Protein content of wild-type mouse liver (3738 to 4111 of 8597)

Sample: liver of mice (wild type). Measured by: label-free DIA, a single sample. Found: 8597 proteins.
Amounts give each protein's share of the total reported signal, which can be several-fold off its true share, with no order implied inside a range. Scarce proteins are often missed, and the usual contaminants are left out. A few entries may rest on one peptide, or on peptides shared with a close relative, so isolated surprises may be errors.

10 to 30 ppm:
- Abcd1
- Abhd4
- Acot8
- Acox3
- Actn2
- Adck5
- Afap1l2
- Akt1
- Als2
- Amdhd2
- Amot
- Ano10
- Apip
- Aqr
- Arhgef10l
- Arhgef7
- Armc10
- Arpin
- Ascc3
- Ash2l
- Atg4a
- Atp5if1
- Atp8b1
- Atrip
- Bahcc1
- Banf1
- Basp1
- Bax
- Bhmt2
- Bloc1s6
- Bola2
- Bpgm
- Brf2
- C1s1
- Camk2g
- Capn9
- Carm1
- Cask
- Ccdc124
- Ccnh
- Ccnk
- Cd2bp2
- Cd84
- Cdc20
- Cdh17
- Cdk2
- Cebpz
- Chtop
- Ckmt2
- Cldn3
- Clec2d
- Clic5
- Cln8
- Clns1a
- Cnep1r1
- Cnih4
- Cnot9
- Copz2
- Cox7a2l
- Cpne2
- Creb1
- Cryl1
- Csrp3
- Ctso
- Cwc15
- Cyria
- Dars2
- Dhodh
- Dhrs13
- Dhx30
- Dhx36
- Dis3l2
- Dnph1
- Dsc2
- Dusp6
- Dut
- Dync1li2
- Dynlt3
- Dysf
- Ears2
- Ebag9
- Edc3
- Eif2b1
- Elp3
- Emd
- Entpd8
- Erlin1
- Esyt2
- Exoc4
- Exoc6b
- Exoc7
- Exoc8
- Exosc1
- Exosc7
- Exosc8
- Exosc9
- F10
- Fadd
- Fastkd2
- Fcho2
- Fez2
- Fgf1
- Fkbp9
- Foxred1
- Fscn1
- Gabarapl2
- Gabpa
- Galr2
- Gas2l1
- Gfpt1
- Gins2
- Gls
- Gna13
- Golga3
- Golim4
- Golph3l
- Gopc
- Gpld1
- Gpr182
- Gprin3
- Gtpbp4
- Guf1
- Gvin1
- Hars2
- Hbs1l
- Hccs
- Hectd3
- Hk2
- Hk3
- Hopx
- Hs1bp3
- Hsd11b2
- Hycc1
- Icam1
- Ifitm1
- Ints6
- Irag2
- Irgq
- Iscu
- Isoc2b
- Isyna1
- Itfg2
- Itga2b
- Itga9
- Itm2b
- Jpt2
- Kdsr
- Khdrbs3
- Kras
- Lama1
- Lcat
- Ldhb
- Lemd2
- Lipc
- Lipe
- Lmbrd1
- Lrrfip1
- Lsm1
- Lsm7
- Ltf
- Luc7l3
- Lyrm7
- Lyz2
- Macf1
- Mad1l1
- Map2k4
- Map4k5
- Mapre2
- Mbd2
- Mcm4
- Meak7
- Mff
- Mfsd6
- Micos10
- Mif4gd
- Miga2
- Morf4l1
- Mpdz
- Mrpl45
- Mrpl55
- Mrps11
- Mrps18b
- Mrps18c
- Mrto4
- Msh6
- Msr1
- Msrb1
- Msrb2
- Mt2
- Mtm1
- Mtmr10
- Mug2
- Mup3
- Mybpc2
- Myo1d
- Myorg
- Naa38
- Nat1
- Nbeal2
- Ncbp1
- Nectin2
- Nek9
- Nelfb
- Neu1
- Nfkbib
- Ngly1
- Ngp
- Nhsl3
- Nipal1
- Nmt2
- Nr3c1
- Nrf1
- Nt5c3b
- Nubpl
- Nucb2
- Nudcd2
- Nudt14
- Nudt4
- Numbl
- Nup160
- Nup37
- Nup62
- Nup98
- Nusap1
- Ormdl3
- Otud4
- Otud6b
- P4ha1
- Pald1
- Pars2
- Pbdc1
- Pcid2
- Pcp4l1
- Pdcd2
- Pdcl
- Pde4dip
- Pdp1
- Pds5a
- Pelo
- Pgap1
- Phax
- Phlda1
- Pik3c2a
- Pitpnc1
- Plcg1
- Plekhm2
- Plin3
- Plrg1
- Plxnb1
- Pnpla2
- Poglut1
- Poldip3
- Polr2a
- Ppil3
- Ppip5k2
- Ppp1r14b
- Ppp2r5b
- Prkd3
- Prpsap2
- Prune1
- Prxl2c
- Pten
- Ptpn1
- Ptprd
- Ptprf
- Ptprn2
- Pum1
- Q6PIU9 Uncharacterized protein FLJ45252 homolog
- Q9CWU4 UPF0690 protein C1orf52 homolog
- Rabep2
- Rabggtb
- Rabl3
- Rac2
- Ranbp3
- Rbm42
- Rcc1l
- Rcc2
- Retreg2
- Rilp
- Rimoc1
- Rnf14
- Rngtt
- Rp2
- Rpp30
- Rpusd3
- Rragd
- S100a16
- Samd9l
- Sap30bp
- Sec16b
- Sh3bgrl2
- Sh3glb2
- Shoc2
- Siae
- Sigirr
- Slc16a6
- Slc1a2
- Slc30a7
- Slc38a4
- Slc39a7
- Slc46a3
- Slc4a4
- Slc7a2
- Sltm
- Smad2
- Smagp
- Smap1
- Smim12
- Smpd1
- Smug1
- Snca
- Sncb
- Sntb2
- Sowahb
- Spg7
- Spns1
- Sqstm1
- Srgap2
- Stard4
- Strn4
- Stub1
- Stx18
- Supt5h
- Sympk
- Tbcc
- Terb1
- Tex264
- Tfb1m
- Tgfbr1
- Tgfbrap1
- Thoc1
- Thumpd3
- Tia1
- Tmem129
- Tmem168
- Tmem41b
- Tom1l1
- Tom1l2
- Tpst1
- Trabd
- Trappc6b
- Triap1
- Trim21
- Trip4
- Tspan8
- Ttn
- Twf2
- Txndc9
- Ube2e3
- Ube2j1
- Ube2v2
- Ube4b
- Ubl7
- Ubqln4
- Ufd1
- Ugt1a7
- Usp33
- Vasp
- Vcpip1
- Vmp1
- Vps11
- Vps37c
- Wars2
- Wipi2
- Wnk1
- Xpot
- Xxylt1
- Zc3hc1
- Zgpat
- Zkscan3
- Znf326
- Znf706
- Znfx1
- Zw10